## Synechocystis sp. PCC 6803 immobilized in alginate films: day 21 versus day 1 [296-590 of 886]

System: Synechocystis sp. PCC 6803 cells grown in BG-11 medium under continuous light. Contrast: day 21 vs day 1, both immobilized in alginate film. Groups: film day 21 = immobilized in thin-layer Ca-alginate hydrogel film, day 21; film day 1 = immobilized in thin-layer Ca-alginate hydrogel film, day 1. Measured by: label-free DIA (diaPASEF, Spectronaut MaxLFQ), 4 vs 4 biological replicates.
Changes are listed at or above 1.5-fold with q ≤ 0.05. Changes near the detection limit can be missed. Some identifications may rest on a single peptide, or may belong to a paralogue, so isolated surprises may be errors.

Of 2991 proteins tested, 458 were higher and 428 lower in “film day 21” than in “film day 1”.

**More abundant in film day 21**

| gene | name | fold change | replicates agreeing |
| --- | --- | --- | --- |
| sll1291 | PatA subfamily | 2.1x | 4/4 |
| adhA | Aldehyde reductase AdhA | 2.1x | 4/4 |
| slr1951 | Slr1951 protein | 2.1x | 4/4 |
| slr7096 | Slr7096 protein | 2.1x | 4/4 |
| slr1610 | Slr1610 protein | 2.1x | 4/4 |
| pgl | 6-phosphogluconolactonase | 2.1x | 4/4 |
| slr1670 | Slr1670 protein | 2.1x | 4/4 |
| phb | Prohibitin | 2.1x | 4/4 |
| slr1739 | Photosystem II reaction center Psb28 protein | 2.1x | 4/4 |
| ndbB | Demethylphylloquinone reductase NdbB | 2.1x | 4/4 |
| slr0453 | Probable phosphoketolase | 2.1x | 4/4 |
| rfbF | Alpha-D-glucose-1-phosphate cytidylyltransferase | 2.1x | 4/4 |
| slr1127 | Slr1127 protein | 2.1x | 4/4 |
| ggtB | Osmoprotective compounds-binding protein GgtB | 2.1x | 4/4 |
| sll1643 | 5-formyltetrahydrofolate cyclo-ligase | 2.1x | 4/4 |
| slr0967 | Slr0967 protein | 2.1x | 4/4 |
| ssl8003 | Uncharacterized protein | 2.1x | 4/4 |
| slr1764 | Uncharacterized protein slr1764 | 2.1x | 4/4 |
| sll0293 | Sll0293 protein | 2.1x | 4/4 |
| slr1613 | Slr1613 protein | 2.1x | 4/4 |
| sll6017 | Sll6017 protein | 2.1x | 4/4 |
| slr5119 | Slr5119 protein | 2x | 4/4 |
| sll0142 | Cation or drug efflux system protein | 2x | 4/4 |
| sll1938 | Sll1938 protein | 2x | 4/4 |
| sll0397 | Sll0397 protein | 2x | 4/4 |
| slr0801 | Slr0801 protein | 2x | 4/4 |
| sll0537 | Putative ammonium transporter sll0537 | 2x | 4/4 |
| slr5124 | Slr5124 protein | 2x | 4/4 |
| sll1774 | Sll1774 protein | 2x | 4/4 |
| sll0451 | UPF0039 protein sll0451 | 2x | 4/4 |
| pta | Phosphate acetyltransferase | 2x | 4/4 |
| pcrR | Regulatory protein PcrR | 2x | 4/4 |
| slr1590 | Slr1590 protein | 2x | 4/4 |
| cbiT | Precorrin decarbocylase | 2x | 4/4 |
| sll7050 | N-acetyltransferase domain-containing protein | 2x | 4/4 |
| sll0168 | Sll0168 protein | 2x | 4/4 |
| rfbC | dTDP-6-deoxy-L-mannose-dehydrogenase | 2x | 4/4 |
| pma1 | Cation-transporting ATPase pma1 | 2x | 4/4 |
| slr2084 | Slr2084 protein | 2x | 4/4 |
| ycf34 | Ycf34 gene product | 2x | 4/4 |
| tmk | Thymidylate kinase | 2x | 4/4 |
| slr1752 | Slr1752 protein | 2x | 4/4 |
| sll1862 | Sll1862 protein | 2x | 4/4 |
| slr1616 | Slr1616 protein | 2x | 4/4 |
| sll0488 | Sll0488 protein | 2x | 4/4 |
| sll1222 | Sll1222 protein | 2x | 4/4 |
| slr0890 | Slr0890 protein | 2x | 4/4 |
| slr0607 | Slr0607 protein | 2x | 4/4 |
| sll1469 | Sll1469 protein | 2x | 4/4 |
| sll0174 | Sll0174 protein | 2x | 4/4 |
| gabD | Probable succinate-semialdehyde dehydrogenase [NADP(+)] | 2x | 4/4 |
| slr1073 | Slr1073 protein | 2x | 4/4 |
| slr1768 | Slr1768 protein | 2x | 4/4 |
| slr0300 | Slr0300 protein | 1.9x | 4/4 |
| slr1773 | Slr1773 protein | 1.9x | 4/4 |
| slr5116 | Slr5116 protein | 1.9x | 4/4 |
| ssl2420 | Ssl2420 protein | 1.9x | 4/4 |
| sll0094 | histidine kinase | 1.9x | 4/4 |
| sll0888 | Sll0888 protein | 1.9x | 4/4 |
| slr0960 | Slr0960 protein | 1.9x | 4/4 |
| sll5107 | Cytidine deaminase | 1.9x | 4/4 |
| sll1491 | Uncharacterized WD repeat-containing protein sll1491 | 1.9x | 4/4 |
| slr0617 | Slr0617 protein | 1.9x | 4/4 |
| sll8004 | Sll8004 protein | 1.9x | 4/4 |
| sll0644 | Esterase | 1.9x | 4/4 |
| menA | 2-carboxy-1,4-naphthoquinone phytyltransferase | 1.9x | 4/4 |
| rfbG | CDP-glucose-4,6-dehydratase | 1.9x | 4/4 |
| slr0545 | Auxin-induced protein | 1.9x | 4/4 |
| slr5023 | Slr5023 protein | 1.9x | 4/4 |
| slr0572 | Slr0572 protein | 1.9x | 4/4 |
| sll1486 | Sll1486 protein | 1.9x | 4/4 |
| sll1570 | Sll1570 protein | 1.9x | 4/4 |
| slr1971 | Slr1971 protein | 1.9x | 4/4 |
| sll0827 | Sll0827 protein | 1.9x | 4/4 |
| queD | 6-carboxy-5,6,7,8-tetrahydropterin synthase | 1.9x | 4/4 |
| sll0553 | Sll0553 protein | 1.9x | 4/4 |
| sll1039 | Sll1039 protein | 1.9x | 4/4 |
| sll0335 | Uncharacterized protein sll0335 | 1.9x | 4/4 |
| sll0539 | Sll0539 protein | 1.9x | 4/4 |
| slr2123 | D-isomer specific 2-hydroxyacid dehydrogenase family | 1.9x | 4/4 |
| slr0593 | cAMP protein kinase regulatory chain | 1.9x | 4/4 |
| slr6034 | Cytidine deaminase | 1.9x | 4/4 |
| sll0364 | Sll0364 protein | 1.9x | 4/4 |
| yoeB | Toxin YoeB | 1.9x | 4/4 |
| slr1614 | Slr1614 protein | 1.9x | 4/4 |
| slr1201 | Slr1201 protein | 1.9x | 4/4 |
| ssr2061 | Probable glutaredoxin ssr2061 | 1.9x | 4/4 |
| slr0634 | Slr0634 protein | 1.9x | 4/4 |
| slr6049 | Slr6049 protein | 1.9x | 4/4 |
| slr2124 | Short-chain alcohol dehydrogenase family | 1.9x | 4/4 |
| slr1116 | Slr1116 protein | 1.9x | 4/4 |
| slr0596 | Creatinine amidohydrolase | 1.9x | 4/4 |
| slr0915 | Endonuclease | 1.9x | 4/4 |
| sll0444 | Sll0444 protein | 1.9x | 4/4 |
| norA | Quinolene resistance protein NorA | 1.8x | 4/4 |
| sll6060 | Sll6060 protein | 1.8x | 4/4 |
| sll0597 | Sll0597 protein | 1.8x | 4/4 |
| sll1160 | Sll1160 protein | 1.8x | 4/4 |
| argF | Ornithine carbamoyltransferase | 1.8x | 4/4 |
| slr0272 | Uncharacterized protein slr0272 | 1.8x | 4/4 |
| phaE | Poly(3-hydroxyalkanoate) polymerase subunit PhaE | 1.8x | 4/4 |
| ureF | Urease accessory protein UreF | 1.8x | 4/4 |
| slr0449 | DNR protein | 1.8x | 4/4 |
| coaD | Phosphopantetheine adenylyltransferase | 1.8x | 4/4 |
| slr5054 | Slr5054 protein | 1.8x | 4/4 |
| sll0309 | Sll0309 protein | 1.8x | 4/4 |
| ssr2962 | Ssr2962 protein | 1.8x | 4/4 |
| ssr7084 | Uncharacterized protein | 1.8x | 4/4 |
| sll0733 | Sll0733 protein | 1.8x | 4/4 |
| sll8002 | Sll8002 protein | 1.8x | 4/4 |
| sll1263 | Uncharacterized transporter sll1263 | 1.8x | 4/4 |
| slr1753 | Slr1753 protein | 1.8x | 4/4 |
| ssr2201 | Ssr2201 protein | 1.8x | 4/4 |
| slr0889 | Uncharacterized protein slr0889 | 1.8x | 4/4 |
| slr0664 | Slr0664 protein | 1.8x | 4/4 |
| slr5018 | Slr5018 protein | 1.8x | 4/4 |
| slr5082 | Slr5082 protein | 1.8x | 4/4 |
| pyrR | Bifunctional protein PyrR | 1.8x | 4/4 |
| sll1118 | UPF0145 protein sll118 | 1.8x | 4/4 |
| nhaS4 | Na(+)/H(+) antiporter NhaS4 | 1.8x | 4/4 |
| sll0997 | Probable thylakoid lumen protein sll0997 | 1.8x | 4/4 |
| slr0788 | Nicotinamide phosphoribosyltransferase | 1.8x | 4/4 |
| corA | Magnesium transport protein CorA | 1.8x | 4/4 |
| sll1021 | Flotillin family inner membrane protein sll1021 | 1.8x | 4/4 |
| slr1591 | Slr1591 protein | 1.8x | 4/4 |
| chlG | Chlorophyll a synthase | 1.8x | 4/4 |
| pyk1 | Pyruvate kinase 1 | 1.8x | 4/4 |
| ssl1255 | UPF0175 protein ssl1255 | 1.8x | 4/4 |
| sll8001 | Sll8001 protein | 1.8x | 4/4 |
| sll0283 | Sll0283 protein | 1.8x | 4/4 |
| slr1450 | Slr1450 protein | 1.8x | 4/4 |
| slr0582 | Slr0582 protein | 1.8x | 4/4 |
| slr6001 | histidine kinase | 1.8x | 4/4 |
| sll0905 | Nucleoside triphosphate pyrophosphatase | 1.8x | 4/4 |
| slr1037 | CheY subfamily | 1.8x | 4/4 |
| slr1391 | Slr1391 protein | 1.8x | 4/4 |
| slr1851 | Uncharacterized protein slr1851 | 1.7x | 4/4 |
| slr8036 | Slr8036 protein | 1.7x | 4/4 |
| sll0676 | Sll0676 protein | 1.7x | 4/4 |
| phaB | Acetoacetyl-CoA reductase | 1.7x | 4/4 |
| slr1772 | Slr1772 protein | 1.7x | 4/4 |
| sll1895 | Uncharacterized protein sll1895 | 1.7x | 4/4 |
| pxcA | Proton extrusion protein PxcA | 1.7x | 4/4 |
| slr0712 | Uncharacterized protein slr0712 | 1.7x | 4/4 |
| sll0395 | phosphoglycerate mutase (2,3-diphosphoglycerate-dependent) | 1.7x | 4/4 |
| sll1268 | Sll1268 protein | 1.7x | 4/4 |
| phaC | Poly(3-hydroxyalkanoate) polymerase subunit PhaC | 1.7x | 4/4 |

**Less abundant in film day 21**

| gene name | protein name | fold change | replicates agreeing |
| --- | --- | --- | --- |
| slr0345 | Slr0345 protein | 2.1x | 4/4 |
| glmM | Phosphoglucosamine mutase | 2.1x | 4/4 |
| sll1835 | Sll1835 protein | 2.1x | 4/4 |
| slr1998 | Slr1998 protein | 2x | 4/4 |
| chlI | Magnesium-chelatase subunit ChlI | 2x | 4/4 |
| truB | tRNA pseudouridine synthase B | 2x | 4/4 |
| slr1840 | Uncharacterized protein slr1840 | 2x | 4/4 |
| ssr1041 | Ssr1041 protein | 2x | 4/4 |
| purS | Phosphoribosylformylglycinamidine synthase subunit PurS | 2x | 4/4 |
| sll7069 | Sll7069 protein | 2x | 4/4 |
| slr1644 | Slr1644 protein | 2x | 4/4 |
| slr1343 | Slr1343 protein | 2x | 4/4 |
| sll2013 | Sll2013 protein | 2x | 4/4 |
| sll0623 | Sll0623 protein | 2x | 4/4 |
| sll0448 | Sll0448 protein | 2x | 4/4 |
| ctpA | Carboxyl-terminal-processing protease | 2x | 4/4 |
| slr1533 | Slr1533 protein | 2x | 4/4 |
| rpoZ | DNA-directed RNA polymerase subunit omega | 2x | 4/4 |
| lipA2 | Lipoyl synthase 2 | 2x | 4/4 |
| mom72 | Mitochondrial outer membrane 72K protein | 2x | 4/4 |
| slr0537 | Uncharacterized sugar kinase slr0537 | 2x | 4/4 |
| fabH | Beta-ketoacyl-[acyl-carrier-protein] synthase III | 2x | 4/4 |
| hemF | Oxygen-dependent coproporphyrinogen-III oxidase | 2x | 4/4 |
| slr7101 | Uncharacterized protein | 2x | 4/4 |
| murB | UDP-N-acetylenolpyruvoylglucosamine reductase | 2x | 4/4 |
| phrA | Deoxyribodipyrimidine photo-lyase | 2x | 4/4 |
| slr0872 | Slr0872 protein | 2x | 4/4 |
| sll0031 | Sll0031 protein | 2x | 4/4 |
| lytB | Amidase enhancer | 2x | 4/4 |
| murD | UDP-N-acetylmuramoylalanine--D-glutamate ligase | 2x | 4/4 |
| hhoB | Putative serine protease HhoB | 1.9x | 4/4 |
| ssl0242 | Ssl0242 protein | 1.9x | 4/4 |
| slr1376 | Slr1376 protein | 1.9x | 4/4 |
| rppA | Response regulator RppA | 1.9x | 4/4 |
| clpX | ATP-dependent Clp protease ATP-binding subunit ClpX | 1.9x | 4/4 |
| rplN | Large ribosomal subunit protein uL14 | 1.9x | 4/4 |
| slr0358 | Slr0358 protein | 1.9x | 4/4 |
| cbiF | Precorrin methylase | 1.9x | 4/4 |
| slr1912 | Anti-sigma factor antagonist | 1.9x | 4/4 |
| sll1203 | Sll1203 protein | 1.9x | 4/4 |
| sll1942 | Sll1942 protein | 1.9x | 4/4 |
| sll1241 | Sll1241 protein | 1.9x | 4/4 |
| slr0727 | Slr0727 protein | 1.9x | 4/4 |
| ymxG | Processing protease | 1.9x | 4/4 |
| hemW | Heme chaperone HemW | 1.9x | 4/4 |
| tatA | Sec-independent protein translocase protein TatA | 1.9x | 4/4 |
| rplF | Large ribosomal subunit protein uL6 | 1.9x | 4/4 |
| sll5030 | Sll5030 protein | 1.9x | 4/4 |
| sll0864 | Sll0864 protein | 1.9x | 4/4 |
| ssr3189 | Ssr3189 protein | 1.9x | 4/4 |
| ilvG | Acetolactate synthase | 1.9x | 4/4 |
| chlB | Light-independent protochlorophyllide reductase subunit B | 1.9x | 4/4 |
| rpsJ | Small ribosomal subunit protein uS10 | 1.9x | 4/4 |
| sll0428 | Sll0428 protein | 1.9x | 4/4 |
| rpmB | Large ribosomal subunit protein bL28 | 1.9x | 4/4 |
| hrcA | Heat-inducible transcription repressor HrcA | 1.9x | 4/4 |
| sll1681 | Sll1681 protein | 1.9x | 4/4 |
| sll0426 | Sll0426 protein | 1.9x | 4/4 |
| slr0918 | Methionine aminopeptidase A | 1.9x | 4/4 |
| sll0546 | Uncharacterized protein sll0546 | 1.9x | 4/4 |
| degT | Pleiotropic regulatory protein | 1.9x | 4/4 |
| slr1507 | Slr1507 protein | 1.9x | 4/4 |
| panD | Aspartate 1-decarboxylase | 1.9x | 4/4 |
| slr1530 | Segregation and condensation protein A | 1.9x | 4/4 |
| sll5076 | Sll5076 protein | 1.9x | 4/4 |
| dfa2 | Putative diflavin flavoprotein A 2 | 1.9x | 4/4 |
| purF | Amidophosphoribosyltransferase | 1.9x | 4/4 |
| acnB | Aconitate hydratase B | 1.9x | 4/4 |
| murJ | Probable lipid II flippase MurJ | 1.9x | 4/4 |
| ssr2843 | Ssr2843 protein | 1.8x | 4/4 |
| rpsK | Small ribosomal subunit protein uS11 | 1.8x | 4/4 |
| sir | Sulfite reductase [ferredoxin] | 1.8x | 4/4 |
| sll1702 | Ycf51-like protein | 1.8x | 4/4 |
| slr0351 | Slr0351 protein | 1.8x | 4/4 |
| slr0359 | Slr0359 protein | 1.8x | 4/4 |
| sll1276 | ABC transporter | 1.8x | 4/4 |
| slr0021 | Putative protease slr0021 | 1.8x | 4/4 |
| sll1353 | Circadian input-output histidine kinase CikA | 1.8x | 4/4 |
| ssr3304 | Ssr3304 protein | 1.8x | 4/4 |
| slr0955 | Uncharacterized tRNA/rRNA methyltransferase slr0955 | 1.8x | 4/4 |
| sll2009 | Processing protease | 1.8x | 4/4 |
| slr0797 | Cation-transporting ATPase E1-E2 ATPase | 1.8x | 4/4 |
| rpsG | Small ribosomal subunit protein uS7 | 1.8x | 4/4 |
| sll1455 | Sll1455 protein | 1.8x | 4/4 |
| sll1488 | Sll1488 protein | 1.8x | 4/4 |
| ccaA | Carbonic anhydrase | 1.8x | 4/4 |
| slr6100 | Slr6100 protein | 1.8x | 4/4 |
| rpsQ | Small ribosomal subunit protein uS17 | 1.8x | 4/4 |
| sll0384 | Sll0384 protein | 1.8x | 4/4 |
| gatC | Glutamyl-tRNA(Gln) amidotransferase subunit C | 1.8x | 4/4 |
| slr1305 | Regulatory components of sensory transduction system | 1.8x | 4/4 |
| ssl2667 | NifU protein | 1.8x | 4/4 |
| slr1807 | Slr1807 protein | 1.8x | 4/4 |
| mutS | DNA mismatch repair protein MutS | 1.8x | 4/4 |
| ssr2130 | Ssr2130 protein | 1.8x | 4/4 |
| slr2044 | ABC transporter | 1.8x | 4/4 |
| hslO | 33 kDa chaperonin | 1.8x | 4/4 |
| slr1163 | Slr1163 protein | 1.8x | 4/4 |
| rfbP | Galactosyl-1-phosphate transferase | 1.8x | 4/4 |
| thiO/thiG | Bifunctional protein ThiO/ThiG | 1.8x | 4/4 |
| cbbL | Ribulose bisphosphate carboxylase large chain | 1.8x | 4/4 |
| sll0424 | Sll0424 protein | 1.8x | 4/4 |
| ssr2551 | Ssr2551 protein | 1.8x | 4/4 |
| ycf3 | Photosystem I assembly protein Ycf3 | 1.8x | 4/4 |
| sll1967 | Uncharacterized RNA methyltransferase sll1967 | 1.8x | 4/4 |
| pepP | Xaa-Pro aminopeptidase | 1.8x | 4/4 |
| sll1369 | Sll1369 protein | 1.8x | 4/4 |
| slr0815 | Slr0815 protein | 1.8x | 4/4 |
| slr2062 | Transposase | 1.8x | 2/2 |
| ntcB | Probable nitrogen assimilation transcriptional activator | 1.8x | 4/4 |
| rpmJ | Large ribosomal subunit protein bL36 | 1.8x | 4/4 |
| tsaE | tRNA threonylcarbamoyladenosine biosynthesis protein TsaE | 1.8x | 4/4 |
| slr0971 | Slr0971 protein | 1.8x | 4/4 |
| cofG | 7,8-didemethyl-8-hydroxy-5-deazariboflavin synthase | 1.8x | 4/4 |
| cbiD | Cobalt-precorrin-5B C(1)-methyltransferase | 1.8x | 3/3 |
| cobA | Cob(I)alamin adenosyltransferase | 1.8x | 4/4 |
| slr1152 | Uncharacterized protein slr1152 | 1.8x | 4/4 |
| slr1196 | Slr1196 protein | 1.8x | 4/4 |
| psb34 | Photosystem II assembly protein Psb34 | 1.7x | 4/4 |
| gltB | Ferredoxin-dependent glutamate synthase 1 | 1.7x | 4/4 |
| slr1299 | UDP-glucose 6-dehydrogenase | 1.7x | 4/4 |
| ssr2786 | Ssr2786 protein | 1.7x | 3/3 |
| rpsN | Small ribosomal subunit protein uS14 | 1.7x | 4/4 |
| sll1242 | Uncharacterized methyltransferase sll1242 | 1.7x | 4/4 |
| moaA | GTP 3',8-cyclase | 1.7x | 4/4 |
| slr1906 | Slr1906 protein | 1.7x | 4/4 |
| slr1052 | Slr1052 protein | 1.7x | 4/4 |
| ndhO | NAD(P)H-quinone oxidoreductase subunit O | 1.7x | 4/4 |
| sll1582 | Sll1582 protein | 1.7x | 4/4 |
| slr1821 | Putative zinc metalloprotease slr1821 | 1.7x | 4/4 |
| sll0376 | Sll0376 protein | 1.7x | 4/4 |
| slr0250 | Slr0250 protein | 1.7x | 4/4 |
| sll1495 | Sll1495 protein | 1.7x | 4/4 |
| fecB | Iron(III) dicitrate-binding periplasmic protein | 1.7x | 4/4 |
| xylR | Xylose repressor | 1.7x | 4/4 |
| ddpX | D-alanyl-D-alanine dipeptidase | 1.7x | 4/4 |
| ruvC | Crossover junction endodeoxyribonuclease RuvC | 1.7x | 3/3 |
| slr1862 | Slr1862 protein | 1.7x | 4/4 |
| slr0950 | Slr0950 protein | 1.7x | 4/4 |
| dnaA | Chromosomal replication initiator protein DnaA | 1.7x | 4/4 |
| nrtC | Nitrate import ATP-binding protein NrtC | 1.7x | 4/4 |
| rnz | Ribonuclease Z | 1.7x | 4/4 |
| fabF | 3-oxoacyl-[acyl-carrier-protein] synthase 2 | 1.7x | 4/4 |
| sll1528 | Sll1528 protein | 1.7x | 4/4 |
| sll1068 | Sll1068 protein | 1.7x | 4/4 |
| rplO | Large ribosomal subunit protein uL15 | 1.7x | 4/4 |
| slr0924 | Slr0924 protein | 1.7x | 4/4 |
| fni | Isopentenyl-diphosphate delta-isomerase | 1.7x | 4/4 |